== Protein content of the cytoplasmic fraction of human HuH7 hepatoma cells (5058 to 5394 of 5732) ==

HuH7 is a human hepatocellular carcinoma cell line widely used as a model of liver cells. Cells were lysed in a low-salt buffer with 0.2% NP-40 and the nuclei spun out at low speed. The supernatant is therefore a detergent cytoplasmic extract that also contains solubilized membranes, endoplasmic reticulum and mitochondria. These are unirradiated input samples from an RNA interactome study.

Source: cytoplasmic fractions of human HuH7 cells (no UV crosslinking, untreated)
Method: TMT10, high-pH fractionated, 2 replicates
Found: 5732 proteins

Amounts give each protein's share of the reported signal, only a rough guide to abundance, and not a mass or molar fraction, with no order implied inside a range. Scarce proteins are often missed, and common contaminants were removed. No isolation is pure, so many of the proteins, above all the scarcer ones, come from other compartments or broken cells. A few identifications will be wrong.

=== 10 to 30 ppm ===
A0A087WV05, c-Myc-binding protein
A0A0C4DFX4, Snf2 related CREBBP activator protein
ABL1, Tyrosine-protein kinase ABL1 [P00519]: known location: cytoplasm and cytoskeleton
ACHE, Acetylcholinesterase [P22303]: known location: synapse and secreted
ACOT8, Acyl-coenzyme A thioesterase 8 [H7C5A7]
ACP6, Lysophosphatidic acid phosphatase type 6 [A0A087WYU6]
ACTG1, Actin, cytoplasmic 2 [K7EM38]
ACTR6, Actin-related protein 6 [F8W057]
ACTR8, Actin-related protein 8 [Q9H981]: known location: nucleus and chromosome
ADA, Adenosine deaminase [F5GXW0]
AIG1, Androgen-induced gene 1 protein [A0A0A0MRA1]
ALKBH6, Probable RNA/DNA demethylase ALKBH6 [Q3KRA9]: known location: cytoplasm and nucleus
ALKBH7, Alpha-ketoglutarate-dependent dioxygenase alkB homolog 7, mitochondrial [Q9BT30]: known location: mitochondrion
ALMS1, Alstrom syndrome protein 1 [A0A087WTU9]
AMDHD1, Probable imidazolonepropionase [Q96NU7]
ANKRD46, Ankyrin repeat domain-containing protein 46 [E5RFM7]
AP5Z1, AP-5 complex subunit zeta-1 [O43299]: known location: cytoplasm and nucleus
APH1A, Gamma-secretase subunit APH-1A [Q96BI3]: known location: endoplasmic reticulum and Golgi
APPL2, DCC-interacting protein 13-beta [Q8NEU8]: known location: early endosome membrane and nucleus
ARFRP1, ADP-ribosylation factor-related protein 1 [Q13795]: known location: Golgi
ARID1A, AT-rich interactive domain-containing protein 1A [O14497]: known location: nucleus
ARL2, ADP-ribosylation factor-like protein 2 [P36404]: known location: mitochondrion and cytoplasm
ARNT, Aryl hydrocarbon receptor nuclear translocator [P27540]: known location: nucleus
ARRB2, Beta-arrestin-2 [P32121]: known location: cytoplasm and nucleus
ASB6, Ankyrin repeat and SOCS box protein 6 [Q9NWX5]: known location: cytoplasm
ATF2, Cyclic AMP-dependent transcription factor ATF-2 [P15336]: known location: nucleus and cytoplasm
ATP2B4, Plasma membrane calcium-transporting ATPase 4 [P23634]: known location: cell membrane and cell projection
ATP5MJ, ATP synthase F(0) complex subunit j, mitochondrial [P56378]: known location: mitochondrion
BABAM2, BRISC and BRCA1-A complex member 2 [Q9NXR7]: known location: cytoplasm and nucleus
BAK1, Bcl-2 homologous antagonist/killer [Q16611]: known location: mitochondrion
BIN3, Bridging integrator 3 [E5RHU4]
BLZF1, Golgin-45 [Q9H2G9]: known location: Golgi and nucleus
BMS1, Ribosome biogenesis protein BMS1 homolog [Q14692]: known location: nucleus and nucleolus
BPGM, Bisphosphoglycerate mutase [P07738]
BSDC1, BSD domain-containing protein 1 [Q9NW68]
C17ORF75, Protein Njmu-R1 [J9JIC5]
C1orf174, UPF0688 protein C1orf174 [Q8IYL3]: known location: nucleus
C6orf47, Uncharacterized protein C6orf47 [O95873]
CADM4, Cell adhesion molecule 4 [Q8NFZ8]: known location: membrane
CAMK1, Calcium/calmodulin-dependent protein kinase type 1 [Q14012]: known location: cytoplasm and nucleus
CBLB, E3 ubiquitin-protein ligase CBL-B [Q13191]: known location: cytoplasm
CCDC14, Coiled-coil domain-containing protein 14 [A0A0A0MR27]
CCDC77, Coiled-coil domain-containing protein 77 [F5H0W5]
CDC37L1, Hsp90 co-chaperone Cdc37-like 1 [B1AL69]
CDH6, Cadherin-6 [D6RF86]
CDK9, Cyclin-dependent kinase 9 [P50750]: known location: nucleus and cytoplasm
CEP97, Centrosomal protein of 97 kDa [E9PG22]
CFAP410, Cilia- and flagella-associated protein 410 [O43822]: known location: mitochondrion and cytoplasm
CGNL1, Cingulin-like protein 1 [Q0VF96]: known location: cell junction and tight junction
CHCHD6, MICOS complex subunit [J3QTA6]
CHD9, Chromodomain-helicase-DNA-binding protein 9 [Q3L8U1]: known location: cytoplasm and nucleus
CHPF2, Chondroitin sulfate glucuronyltransferase [G5E9W2]
CLPP, ATP-dependent Clp protease proteolytic subunit [M0R208]
COG8, Conserved oligomeric Golgi complex subunit 8 [Q96MW5]: known location: Golgi
COL2A1, Collagen alpha-1(II) chain [P02458]: known location: secreted and extracellular space
COMMD2, COMM domain-containing protein 2 [Q86X83]: known location: cytoplasm
COPS6, COP9 signalosome complex subunit 6 [E7EM64]
COQ7, 5-demethoxyubiquinone hydroxylase, mitochondrial [H3BP28]
CPE, Carboxypeptidase E [C9JE88]
CPEB4, CPEB4 protein [B7ZLQ8]
CPQ, Carboxypeptidase Q [Q9Y646]: known location: endoplasmic reticulum and Golgi
CSNK1E, Casein kinase I isoform epsilon [P49674]: known location: cytoplasm and nucleus
CSPP1, Centrosome and spindle pole-associated protein 1 [Q1MSJ5]: known location: cytoplasm and cytoskeleton
CTAGE15, cTAGE family member 15 [A4D2H0]: known location: membrane
CTCF, Transcriptional repressor CTCF [P49711]: known location: nucleus and nucleoplasm
CTNND2, Catenin delta-2 [Q9UQB3]: known location: nucleus and cell junction
CYB561A3, Lysosomal membrane ascorbate-dependent ferrireductase CYB561A3 [Q8NBI2]: known location: late endosome membrane and lysosome
DAGLB, Sn1-specific diacylglycerol lipase beta [E7ET49]
DDA1, DET1- and DDB1-associated protein 1 [Q9BW61]
DGKD, Diacylglycerol kinase delta [Q16760]: known location: membrane and clathrin-coated pit
DHDDS, Ditrans,polycis-polyprenyl diphosphate synthase ((2E,6E)-farnesyl diphosphate specific) [E9PI09]
DHRS11, Dehydrogenase/reductase SDR family member 11 [A0A087WZN3]
DHRS13, Dehydrogenase/reductase SDR family member 13 [Q6UX07]: known location: secreted
DIXDC1, Dixin [Q155Q3]: known location: cell junction and focal adhesion
DMWD, Dystrophia myotonica WD repeat-containing protein [G5E9A7]
DNPH1, 5-hydroxymethyl-dUMP N-hydrolase [O43598]: known location: cytoplasm and nucleus
DOK1, Docking protein 1 [Q99704]: known location: cytoplasm and nucleus
DPP7, Dipeptidyl peptidase 2 [Q9UHL4]: known location: lysosome and cytoplasmic vesicle
DPP8, Dipeptidyl peptidase 8 [J3KPT0]
DR1, Protein Dr1 [Q01658]: known location: nucleus
DUSP12, Dual specificity protein phosphatase 12 [Q9UNI6]: known location: nucleus and cytoplasm
DYNLL2, Dynein light chain 2, cytoplasmic [Q96FJ2]: known location: cytoplasm and cytoskeleton
E9PGN6, rRNA methyltransferase 2, mitochondrial
EEF1A2, Elongation factor 1-alpha 2 [Q05639]: known location: endoplasmic reticulum
EHMT2, Histone-lysine N-methyltransferase EHMT2 [A0A0G2JIR1]
EXOSC5, Exosome complex component RRP46 [Q9NQT4]: known location: nucleus and nucleolus
FABP3, Fatty acid-binding protein, heart [P05413]: known location: cytoplasm
FAM118A, Protein FAM118A [Q9NWS6]: known location: membrane
FAM126A, Hyccin [H7C0W7]
FAM13A, Protein FAM13A [E9PGM7]
FAM32A, Protein FAM32A [K7EIY1]
FAM76B, Protein FAM76B [F5GX09]
FAM8A1, Protein FAM8A1 [Q9UBU6]: known location: membrane
FANCG, Fanconi anemia group G protein [O15287]: known location: nucleus and cytoplasm
FASTKD3, FAST kinase domain-containing protein 3, mitochondrial [Q14CZ7]: known location: mitochondrion
FBXO3, F-box only protein 3 [E9PJM3]
FBXO30, F-box only protein 30 [Q8TB52]
FBXO38, F-box only protein 38 [Q6PIJ6]: known location: cytoplasm and cytosol
FDXR, NADPH:adrenodoxin oxidoreductase, mitochondrial [A0A0A0MSZ4]
FHIP1B, FHF complex subunit HOOK-interacting protein 1B [Q8N612]
FIRRM, FIGNL1-interacting regulator of recombination and mitosis [Q9NSG2]: known location: chromosome and centromere
FKRP, Ribitol 5-phosphate transferase FKRP [Q9H9S5]: known location: Golgi and secreted
FLRT3, Leucine-rich repeat transmembrane protein FLRT3 [Q9NZU0]: known location: cell membrane and presynaptic cell membrane
FPGS, Folylpolyglutamate synthase, mitochondrial [Q05932]: known location: mitochondrion and cytoplasm
FRMD8, FERM domain-containing protein 8 [E9PS62]
FRRS1, Ferric-chelate reductase 1 [Q6ZNA5]: known location: membrane
FZD5, Frizzled-5 [Q13467]: known location: cell membrane and Golgi
GATAD2B, Transcriptional repressor p66-beta [A0A0U1RRM1]
GCSH, Glycine cleavage system H protein, mitochondrial [P23434]: known location: mitochondrion
GLIPR2, Golgi-associated plant pathogenesis-related protein 1 [Q5VZR0]
GNPDA2, Glucosamine-6-phosphate deaminase 2 [Q8TDQ7]: known location: cytoplasm
GPATCH11, G patch domain-containing protein 11 [Q8N954]: known location: chromosome and centromere
GRB10, Growth factor receptor-bound protein 10 [Q13322]: known location: cytoplasm
GTPBP6, Putative GTP-binding protein 6 [O43824]
H7C1W4, Uncharacterized protein
HAUS1, HAUS augmin-like complex subunit 1 [Q96CS2]: known location: cytoplasm and cytoskeleton
HDAC3, Histone deacetylase 3 [O15379]: known location: nucleus and chromosome
HDHD3, Haloacid dehalogenase-like hydrolase domain-containing protein 3 [Q9BSH5]
HELB, DNA helicase B [F5H1I4]
HMGCS2, Hydroxymethylglutaryl-CoA synthase, mitochondrial [P54868]: known location: mitochondrion
HPRT1, Hypoxanthine-guanine phosphoribosyltransferase [P00492]: known location: cytoplasm
IFNGR1, Interferon gamma receptor 1 [P15260]: known location: cell membrane
IFT56, Intraflagellar transport protein 56 [A0AVF1]: known location: cell projection and cilium
IGF1R, Tyrosine-protein kinase receptor [C9J5X1]
IL6ST, Interleukin-6 receptor subunit beta [P40189]: known location: cell membrane and secreted
IMPACT, Protein IMPACT [Q9P2X3]: known location: cytoplasm
INPP5A, Inositol polyphosphate-5-phosphatase A [Q14642]: known location: cell membrane and cell projection
INPP5K, Inositol polyphosphate 5-phosphatase K [C9JZB0]
IPP, Actin-binding protein IPP [Q9Y573]: known location: cytoplasm and cytoskeleton
IRF2BPL, Probable E3 ubiquitin-protein ligase IRF2BPL [Q9H1B7]: known location: nucleus
JADE1, Protein Jade-1 [Q6IE81]: known location: nucleus and chromosome
JTB, Protein JTB [O76095]: known location: membrane and mitochondrion
KAT8, Histone acetyltransferase KAT8 [Q9H7Z6]: known location: nucleus and chromosome
KDM4A, Lysine-specific demethylase 4A [O75164]: known location: nucleus
KHK, Ketohexokinase [C9JDL1]
KIF20A, Kinesin-like protein KIF20A [O95235]: known location: Golgi and cytoplasm
KIRREL1, Kin of IRRE-like protein 1 [Q96J84]: known location: cell membrane
KLF16, Krueppel-like factor 16 [Q9BXK1]: known location: nucleus
KMT2D, Histone-lysine N-methyltransferase 2D [O14686]: known location: nucleus
KRAS, GTPase KRas [P01116]: known location: cell membrane and endomembrane system
LAMTOR3, Ragulator complex protein LAMTOR3 [Q9UHA4]: known location: late endosome membrane
LDOC1, Protein LDOC1 [O95751]: known location: nucleus
LMBRD1, Lysosomal cobalamin transport escort protein LMBD1 [Q9NUN5]: known location: endoplasmic reticulum and lysosome
LRP4, Low-density lipoprotein receptor-related protein 4 [O75096]: known location: cell membrane
MAGEB2, Melanoma-associated antigen B2 [O15479]
MAGI1, Membrane-associated guanylate kinase, WW and PDZ domain-containing protein 1 [A0A087WT53]
MAL2, Protein MAL2 [Q969L2]: known location: cell membrane and apical cell membrane
MAN1A2, Mannosyl-oligosaccharide 1,2-alpha-mannosidase IB [O60476]: known location: Golgi
MANEA, Glycoprotein endo-alpha-1,2-mannosidase [Q5SRI9]: known location: Golgi
MAP7D2, MAP7 domain-containing protein 2 [Q96T17]: known location: cytoplasm and cytoskeleton
MBLAC2, Acyl-coenzyme A thioesterase MBLAC2 [Q68D91]: known location: endoplasmic reticulum and cell membrane
MEAF6, Chromatin modification-related protein MEAF6 [Q9HAF1]: known location: nucleus and nucleolus
MED17, Mediator of RNA polymerase II transcription subunit 17 [Q9NVC6]: known location: nucleus
MED24, Mediator of RNA polymerase II transcription subunit 24 [A0A0B4J1W0]
MED27, Mediator of RNA polymerase II transcription subunit 27 [Q6P2C8]: known location: nucleus
METAP1D, Methionine aminopeptidase 1D, mitochondrial [Q6UB28]: known location: mitochondrion
METTL15, 12S rRNA N(4)-cytidine methyltransferase METTL15 [A6NJ78]: known location: mitochondrion
METTL25, Probable methyltransferase-like protein 25 [Q8N6Q8]
METTL2A, tRNA N(3)-cytidine methyltransferase METTL2A [Q96IZ6]: known location: cytoplasm
MFAP1, Microfibrillar-associated protein 1 [P55081]: known location: nucleus
MKNK1, MAP kinase-interacting serine/threonine-protein kinase 1 [Q9BUB5]: known location: cytoplasm and nucleus
MNAT1, CDK-activating kinase assembly factor MAT1 [P51948]: known location: nucleus
MON1A, Vacuolar fusion protein MON1 homolog A [A0A0A0MSQ9]
MPHOSPH6, M-phase phosphoprotein 6 [H3BNT4]
MPZL2, Myelin protein zero-like protein 2 [O60487]: known location: membrane
MRPL35, Large ribosomal subunit protein bL35m [Q9NZE8]: known location: mitochondrion
MRPL50, Large ribosomal subunit protein mL50 [Q8N5N7]: known location: mitochondrion
MSH3, DNA mismatch repair protein Msh3 [P20585]
MTA3, Metastasis-associated protein MTA3 [E7EQY4]
MTRF1L, Peptide chain release factor 1-like, mitochondrial [Q9UGC7]: known location: mitochondrion
MTX2, Metaxin-2 [O75431]: known location: mitochondrion
MVP, Major vault protein [Q14764]: known location: cytoplasm and nucleus
MYL9, Myosin regulatory light polypeptide 9 [P24844]: known location: cytoplasm and cytoskeleton
NAA30, N-alpha-acetyltransferase 30 [Q147X3]: known location: cytoplasm and nucleus
NCKIPSD, NCK-interacting protein with SH3 domain [Q9NZQ3]: known location: nucleus
NCOA6, Nuclear receptor coactivator 6 [Q14686]: known location: nucleus
NCOR2, Nuclear receptor corepressor 2 [C9J0Q5]
NECAP1, Adaptin ear-binding coat-associated protein 1 [Q8NC96]: known location: cytoplasmic vesicle and clathrin-coated vesicle membrane
NECTIN1, Nectin-1 [Q15223]: known location: cell membrane and cell junction
NEK1, Serine/threonine-protein kinase Nek1 [Q96PY6]: known location: nucleus and cytoplasm
NEK3, Serine/threonine-protein kinase Nek3 [A0A087WY58]
NEMP1, Nuclear envelope integral membrane protein 1 [O14524]: known location: nucleus
NEXN, Nexilin [E7EUA0]
NME4, Nucleoside diphosphate kinase [F2Z2X0]
NOC4L, Nucleolar complex protein 4 homolog [F5H303]
NOL6, Nucleolar protein 6 [A0A0A0MRW6]
NPHP3, Nephrocystin-3 [Q7Z494]: known location: cell projection and cilium
NR1H2, Oxysterols receptor LXR-beta [M0R0K3]
NSUN6, tRNA (cytosine(72)-C(5))-methyltransferase NSUN6 [Q8TEA1]: known location: cytoplasm
NUDT3, Diphosphoinositol polyphosphate phosphohydrolase 1 [O95989]: known location: cytoplasm and nucleus
NXT2, NTF2-related export protein 2 [Q9NPJ8]: known location: nucleus and cytoplasm
OARD1, O-acetyl-ADP-ribose deacetylase 1 [C9JNE2]
OGFOD2, 2-oxoglutarate and iron-dependent oxygenase domain-containing protein 2 [Q6N063]
ORC3, Origin recognition complex subunit 3 [Q9UBD5]: known location: nucleus and chromosome
ORC6, Origin recognition complex subunit 6 [Q9Y5N6]: known location: nucleus
ORMDL3, ORM1-like protein 3 [Q8N138]: known location: endoplasmic reticulum
OSTM1, Osteopetrosis-associated transmembrane protein 1 [Q86WC4]: known location: lysosome
P04745, Alpha-amylase 1
P3H3, Prolyl 3-hydroxylase 3 [Q8IVL6]: known location: endoplasmic reticulum
PAN2, PAN2-PAN3 deadenylation complex catalytic subunit PAN2 [Q504Q3]: known location: cytoplasm and p-body
PARS2, Probable proline--tRNA ligase, mitochondrial [Q7L3T8]: known location: mitochondrion
PCLAF, PCNA-associated factor [Q15004]: known location: nucleus and cytoplasm
PDCD11, Protein RRP5 homolog [Q14690]: known location: nucleus and nucleolus
PDCL, Phosducin-like protein [Q13371]: known location: cell projection and cilium
PDE5A, Phosphodiesterase [G5E9C5]
PDLIM3, PDZ and LIM domain protein 3 [A0A087WYF8]
PDP2, [Pyruvate dehydrogenase [acetyl-transferring]]-phosphatase 2, mitochondrial [Q9P2J9]: known location: mitochondrion
PFDN5, Prefoldin subunit 5 [H3BPF6]
PFKFB4, 6-phosphofructo-2-kinase/fructose-2,6-bisphosphatase 4 [Q16877]
PGLS, 6-phosphogluconolactonase [M0R261]
PIGA, Phosphatidylinositol N-acetylglucosaminyltransferase subunit A [P37287]: known location: endoplasmic reticulum
PIK3CB, Phosphatidylinositol 4,5-bisphosphate 3-kinase catalytic subunit beta isoform [P42338]: known location: cytoplasm and nucleus
PINX1, PIN2/TERF1-interacting telomerase inhibitor 1 [Q96BK5]: known location: nucleus and nucleolus
PKD2, Polycystin-2 [B4DFN3]
PLEKHA2, Pleckstrin homology domain-containing family A member 2 [A0A087WZ32]
PLEKHA3, Pleckstrin homology domain-containing family A member 3 [Q9HB20]: known location: Golgi
PLEKHJ1, Pleckstrin homology domain-containing family J member 1 [Q9NW61]
PM20D2, Xaa-Arg dipeptidase [Q8IYS1]
PMM1, Phosphomannomutase 1 [Q92871]: known location: cytoplasm
PNKP, Bifunctional polynucleotide phosphatase/kinase [A0A0D9SFL2]
POGZ, Pogo transposable element with ZNF domain [Q7Z3K3]: known location: nucleus and chromosome
POLR2D, DNA-directed RNA polymerase II subunit RPB4 [E9PB93]
POLR2G, DNA-directed RNA polymerase II subunit RPB7 [P62487]: known location: nucleus
POLR3H, DNA-directed RNA polymerase III subunit RPC8 [Q9Y535]: known location: nucleus
POMK, Protein O-mannose kinase [Q9H5K3]: known location: endoplasmic reticulum
PON3, Serum paraoxonase/lactonase 3 [Q15166]: known location: secreted and extracellular space
PPFIBP2, Liprin-beta-2 [E9PP16]
PPP1R12C, Protein phosphatase 1 regulatory subunit 12C [Q9BZL4]: known location: cytoplasm and cytoskeleton
PPP3CB, Serine/threonine-protein phosphatase 2B catalytic subunit beta isoform [P16298]: known location: cytoplasm
PRAG1, Inactive tyrosine-protein kinase PRAG1 [Q86YV5]: known location: cytoplasm and cell junction
PRKCI, Protein kinase C iota type [P41743]: known location: cytoplasm and membrane
PRR5, Proline-rich protein 5 [P85299]
PTBP2, Polypyrimidine tract-binding protein 2 [Q9UKA9]: known location: nucleus
PTPMT1, Phosphatidylglycerophosphatase and protein-tyrosine phosphatase 1 [Q8WUK0]: known location: mitochondrion
PTPN9, Tyrosine-protein phosphatase non-receptor type 9 [A0A0A0MR09]
PTS, 6-pyruvoyl tetrahydrobiopterin synthase [Q03393]
PTTG1, Securin [O95997]: known location: cytoplasm and nucleus
PYCRL, Pyrroline-5-carboxylate reductase [A0A0A0MQS1]
R3HDM2, R3H domain-containing protein 2 [B5MCU0]
RAB11B, Ras-related protein Rab-11B [Q15907]: known location: recycling endosome membrane and cytoplasmic vesicle
RAB11FIP3, Rab11 family-interacting protein 3 [A0A0J9YWV4]
RAB3IP, Rab-3A-interacting protein [Q96QF0]: known location: cytoplasm and nucleus
RAD51AP1, RAD51-associated protein 1 [Q96B01]: known location: chromosome and nucleus
RALB, Ras-related protein Ral-B [C9J6B1]
RALGAPA1, Ral GTPase-activating protein subunit alpha-1 [Q6GYQ0]: known location: cytoplasm and nucleus
RANBP6, Ran-binding protein 6 [O60518]: known location: cytoplasm and nucleus
RBM15, Putative RNA-binding protein 15 [A0A087WWP4]
RBM19, Probable RNA-binding protein 19 [Q9Y4C8]: known location: nucleus and nucleolus
REEP3, Receptor expression-enhancing protein 3 [Q6NUK4]: known location: endoplasmic reticulum
RELB, Transcription factor RelB [D6R992]
RHOT1, Mitochondrial Rho GTPase 1 [Q8IXI2]: known location: mitochondrion
RIOX2, Ribosomal oxygenase 2 [Q8IUF8]: known location: nucleus and nucleolus
RMND5A, E3 ubiquitin-protein transferase RMND5A [Q9H871]: known location: nucleus and nucleoplasm
RNF123, E3 ubiquitin-protein ligase RNF123 [Q5XPI4]: known location: cytoplasm
RNF2, E3 ubiquitin-protein ligase RING2 [Q99496]: known location: nucleus and cytoplasm
RNF4, E3 ubiquitin-protein ligase RNF4 [D6RA71]
RNF8, E3 ubiquitin-protein ligase RNF8 [H7C4L7]
RPP30, Ribonuclease P protein subunit p30 [P78346]: known location: nucleus and nucleolus
RPP38, Ribonuclease P protein subunit p38 [P78345]: known location: nucleus and nucleolus
RWDD4, RWD domain-containing protein 4 [D6R9C7]
S100A10, Protein S100-A10 [P60903]
SAFB2, Scaffold attachment factor B2 [Q14151]: known location: cytoplasm and nucleus
SCLY, Selenocysteine lyase [A0A0A0MQU4]
SEC61A2, Protein transport protein Sec61 subunit alpha isoform 2 [F8W776]
SELK, Selenoprotein K [F6XHT0]
SEPHS1, Selenide, water dikinase 1 [P49903]: known location: cell membrane and nucleus
SEPHS2, Selenide, water dikinase 2 [J3KR58]
SLC25A15, Mitochondrial ornithine transporter 1 [Q9Y619]: known location: mitochondrion
SLC25A17, Peroxisomal membrane protein PMP34 [F8WE74]
SLC25A25, Mitochondrial adenyl nucleotide antiporter SLC25A25 [Q6KCM7]: known location: mitochondrion
SLC25A33, Solute carrier family 25 member 33 [Q9BSK2]: known location: mitochondrion
SLC39A1, Zinc transporter ZIP1 [Q5T4K2]
SLC46A1, Proton-coupled folate transporter [Q96NT5]: known location: cell membrane and apical cell membrane
SLC7A10, Asc-type amino acid transporter 1 [K7EK24]
SNX17, Sorting nexin-17 [Q15036]: known location: cytoplasm and early endosome
SNX18, Sorting nexin-18 [Q96RF0]: known location: endomembrane system and endosome membrane
SNX33, Sorting nexin-33 [H3BPR3]
SOX13, Transcription factor SOX-13 [Q9UN79]: known location: nucleus and cytoplasm
SP8, Sp8 transcription factor, isoform CRA_d [A0A087X0Q6]
SPG21, Maspardin [Q9NZD8]: known location: cytoplasm and cytosol
SPRYD3, SPRY domain-containing protein 3 [F8VWW7]
SPTLC2, Serine palmitoyltransferase 2 [H0YJV2]
SREK1, Splicing regulatory glutamine/lysine-rich protein 1 [Q8WXA9]: known location: nucleus
STAT6, Signal transducer and activator of transcription 6 [P42226]: known location: cytoplasm and nucleus
STK32C, Serine/threonine-protein kinase 32C [Q86UX6]
STK4, Serine/threonine-protein kinase 4 [Q13043]: known location: cytoplasm and nucleus
SUZ12, Polycomb protein SUZ12 [J3QQW9]
TAF1C, TATA box-binding protein-associated factor RNA polymerase I subunit C [Q15572]: known location: nucleus and nucleolus
TANK, TRAF family member-associated NF-kappa-B activator [E7EM55]
TAX1BP3, Tax1-binding protein 3 [O14907]: known location: cytoplasm and nucleus
TDRD3, Tudor domain-containing protein 3 [Q9H7E2]: known location: cytoplasm and nucleus
TEDC1, Tubulin epsilon and delta complex protein 1 [Q86SX3]: known location: cell projection and cilium
TGFB1, Transforming growth factor beta-1 proprotein [P01137]: known location: secreted and extracellular space
TMC7, Transmembrane channel-like protein [H3BNW8]
TMED1, Transmembrane emp24 domain-containing protein 1 [Q13445]: known location: cell membrane and endoplasmic reticulum
TMEM102, Transmembrane protein 102 [Q8N9M5]: known location: cell membrane
TMEM134, Transmembrane protein 134 [B4E0E3]
TMEM176B, Transmembrane protein 176B [Q3YBM2]: known location: nucleus
TMEM223, Transmembrane protein 223 [A0PJW6]: known location: mitochondrion
TMEM39A, Transmembrane protein 39A [Q9NV64]: known location: endoplasmic reticulum
TMEM68, Transmembrane protein 68 [E5RJ96]
TMUB1, Transmembrane and ubiquitin-like domain-containing protein 1 [C9JCW7]
TNFAIP8, Tumor necrosis factor alpha-induced protein 8 [O95379]: known location: cytoplasm
TNFAIP8L1, Tumor necrosis factor alpha-induced protein 8-like protein 1 [Q8WVP5]: known location: cytoplasm
TNFRSF21, Tumor necrosis factor receptor superfamily member 21 [O75509]: known location: cell membrane
TOM1L1, TOM1-like protein 1 [I3L4I4]
TOMM22, Mitochondrial import receptor subunit TOM22 homolog [Q9NS69]: known location: mitochondrion
TOMM40L, Mitochondrial import receptor subunit TOM40B [Q969M1]: known location: mitochondrion
TOP3B, DNA topoisomerase [H0Y6W0]
TOR1A, Torsin-1A [O14656]: known location: endoplasmic reticulum and nucleus
TOR1B, Torsin-1B [O14657]: known location: endoplasmic reticulum and nucleus
TRAF3, TNF receptor-associated factor 3 [A6NHG8]
TRDMT1, cDNA FLJ52038, highly similar to DNA (cytosine-5)-methyltransferase-like protein 2 [B7Z8H2]
TRIM3, Tripartite motif-containing protein 3 [O75382]: known location: cytoplasm and early endosome
TRIM41, E3 ubiquitin-protein ligase TRIM41 [Q8WV44]: known location: cytoplasm and nucleus
TRIOBP, TRIO and F-actin-binding protein [Q9H2D6]: known location: nucleus and cytoplasm
TRMT44, Probable tRNA (uracil-O(2)-)-methyltransferase [H0YDS2]
TTC3, E3 ubiquitin-protein ligase TTC3 [P53804]: known location: nucleus and cytoplasm
TUBA1B, Tubulin alpha-1B chain [P68363]: known location: cytoplasm and cytoskeleton
TUBE1, Tubulin epsilon chain [Q9UJT0]: known location: cytoplasm and cytoskeleton
UBE2D1, Ubiquitin-conjugating enzyme E2 D1 [P51668]: known location: cytoplasm
UBIAD1, UbiA prenyltransferase domain-containing protein 1 [Q9Y5Z9]: known location: endoplasmic reticulum and Golgi
UBR1, E3 ubiquitin-protein ligase UBR1 [Q8IWV7]: known location: cytoplasm and cytosol
UNC119, Protein unc-119 homolog A [Q13432]: known location: cytoplasm and cytoskeleton
UQCC1, Ubiquinol-cytochrome-c reductase complex assembly factor 1 [B1AKV2]
USP25, Ubiquitin carboxyl-terminal hydrolase 25 [Q9UHP3]: known location: cytoplasm and nucleus
UTP6, U3 small nucleolar RNA-associated protein 6 homolog [Q9NYH9]: known location: nucleus and nucleolus
VPS39, Vam6/Vps39-like protein [Q96JC1]: known location: cytoplasm and lysosome
WASHC2C, WASH complex subunit 2C [Q9Y4E1]: known location: early endosome membrane and cell membrane
YIF1A, Protein YIF1A [A6NGW1]
YIPF3, Protein YIPF3 [D6RFI3]
YJU2, Splicing factor YJU2 [Q9BW85]: known location: nucleus
ZC3H12A, Endoribonuclease ZC3H12A [Q5D1E8]: known location: nucleus and cytoplasm
ZDHHC3, Palmitoyltransferase ZDHHC3 [Q9NYG2]: known location: Golgi
ZFTRAF1, Zinc finger TRAF-type-containing protein 1 [P0DTL6]: known location: cytoplasm and perinuclear region
ZFYVE9, Zinc finger FYVE domain-containing protein 9 [O95405]: known location: cytoplasm and early endosome membrane
ZUP1, Zinc finger-containing ubiquitin peptidase 1 [Q96AP4]: known location: cytoplasm and nucleus